## Rattus norvegicus Phlpp2 – PH domain leucine-rich repeat-containing protein phosphatase 2 [D4A254]

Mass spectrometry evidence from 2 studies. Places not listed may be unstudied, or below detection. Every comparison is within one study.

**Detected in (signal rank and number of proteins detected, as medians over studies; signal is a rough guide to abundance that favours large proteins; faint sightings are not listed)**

frontal cortex; no. 3700 of 6700 (1 study)
INS-1E cells; no. 6700 of 10000 (1 study)

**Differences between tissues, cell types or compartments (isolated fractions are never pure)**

cytoplasm vs total lysate, in Rattus norvegicus INS-1E cells: 2.3-fold higher (n=3)